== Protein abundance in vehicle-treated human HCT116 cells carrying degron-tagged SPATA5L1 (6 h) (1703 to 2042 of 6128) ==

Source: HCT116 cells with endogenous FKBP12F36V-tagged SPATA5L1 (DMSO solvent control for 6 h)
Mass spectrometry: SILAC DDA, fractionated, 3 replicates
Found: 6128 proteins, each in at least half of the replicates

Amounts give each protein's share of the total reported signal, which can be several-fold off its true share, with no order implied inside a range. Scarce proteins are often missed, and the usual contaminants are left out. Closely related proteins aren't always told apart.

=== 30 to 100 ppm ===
AAMP
ABCF3
ABHD14B
ACBD5
ACOT13
ADAM10
ADISSP
ADPRS
AFDN
AGFG1
AGL
AGPAT5
AIP
AKAP8
ALPP
ANKHD1
AQR
ARGLU1
ARHGAP18
ARHGEF7
ARID1A
ARID2
ARPC3
ASCC3
ASMTL
ATL2
ATP5IF1
ATP5PF
ATXN2
BIRC6
BRAT1
CCDC51
CCNT1
CDC42BPB
CDK2
CHMP4B
CHMP5
CHTF18
CHTOP
CLPTM1
CNOT9
COASY
COLGALT1
COPG2
CPSF2
CRIP2
CSPG4
CSTF1
CSTF3
CTDP1
CUL2
CUL3
CUTA
DAG1
DBNL
DBT
DCAF1
DCAF7
DCBLD2
DCPS
DDAH2
DDB2
DDI2
DDX20
DDX51
DENR
DHCR24
DHODH
DHRS7
DHX37
DIS3L2
DNAJC1
DNAJC3
DNMBP
DNPH1
DOCK7
DPYSL3
DYNC1LI1
EARS2
ECHDC1
ECI2
EDC3
EEA1
EIF2B1
EIF3J
EIF4A2
EIF4EBP1
EIF4G3
EMC1
ENDOD1
ENOPH1
ENSA
EPB41
EPB41L1
ERC1
ERLIN1
EVPL
EXOSC3
EXOSC7
FASTKD2
FAT1
FDFT1
FHL2
FIP1L1
FKBP1A
FOXK1
FTL
GEMIN4
GFUS
GGH
GIGYF2
GNB2
GNG5
GOLGA3
GPHN
GPS1
GTF2E1
GTF3C4
HINT2
HMGCS1
HNRNPH2
HNRNPLL
HSBP1
HSPA14
IGF2R
ILVBL
IMP3
IMP4
IMPDH1
INTS11
ISOC1
KDM1A
KIAA1671
KIF2A
KIF4A
KRAS
KYAT3
LAMP2
LARP4B
LBR
LEMD3
LEO1
LIG3
LIN7C
LMAN2
LPP
LSM2
M0QYT0 – RRM domain-containing protein
MANF
MAP1B
MAP2K1
MAPT
MCAM
MCU
MOGS
MRPL13
MRPL19
MRPL28
MRPL39
MRPL40
MRPL41
MRPL45
MRPL46
MRPL47
MRPL48
MRPL50
MRPL53
MRPS18B
MRPS2
MRPS28
MRPS5
MRPS6
MSI2
MTPAP
MYCBP
MYO1D
NAE1
NDRG1
NDUFA7
NDUFAF2
NDUFB1
NDUFB6
NDUFC2/NDUFC2-KCTD14
NDUFS4
NDUFS5
NDUFS6
NEK9
NELFCD
NENF
NFS1
NHP2
NIF3L1
NIPSNAP2
NLE1
NOL7
NOP53
NPC2
NT5DC1
NUDCD1
NUDT19
NUP35
NUP50
NUP58
OCIAD2
OGFOD1
OGT
OSBPL3
OSTC
OXSR1
P4HA1
PAFAH1B1
PAPOLA
PAXBP1
PCYOX1
PDCD10
PDCD4
PDE12
PEPD
PFDN6
PHF5A
PHPT1
PIP4K2A
PIR
PITPNA
PLRG1
PNPO
PNPT1
POLDIP2
POLR2C
POLR2E
POLRMT
PPIL4
PPP1R9A
PPP2CA
PPP3CA
PRCP
PRKACA
PRPF31
PSMF1
PTBP3
PTCD1
PURA
PYM1
RAB1B
RAB5C
RBM10
RBM15
RBM26
RBM42
RCL1
RELA
RGS10
RIDA
RMDN1
RNF20
RNF40
RPF1
RPL36A
RPL37A
RPRD2
RPS6KA1
RRP7A
S100A16
SAR1A
SBDS
SCD
SCLY
SDF2L1
SDSL
SEC16A
SEC23B
SEPTIN10
SF3B5
SH3KBP1
SLC25A11
SLC4A1AP
SLTM
SMARCE1
SMC4
SMPD4
SNRPC
SNX1
SPTBN2
SQSTM1
SRPK1
SRXN1
SSR1
STAM
STAT3
STK24
STUB1
SULT1A1/SULT1A2
SUN1
SUPV3L1
SWAP70
TARDBP
TBC1D4
TBCB
TBCE
TBL1XR1
TERF2IP
TFB2M
TFG
TFIP11
THOC6
TMCO1
TMED2
TMED9
TMEM109
TMEM33
TRA2A
TRIM33
TRIM4
TRIM47
TRIR
TRMT1
TRUB1
TTC1
TTC4
TXLNA
UACA
UBAP2
UBR5
UFM1
URB1
UROD
USP11
UTP6
VAMP8
VPS4A
WBP11
WDR18
WDR74
YBEY
YBX1
YWHAB
YY1
ZC3H11A
ZC3HAV1
ZMPSTE24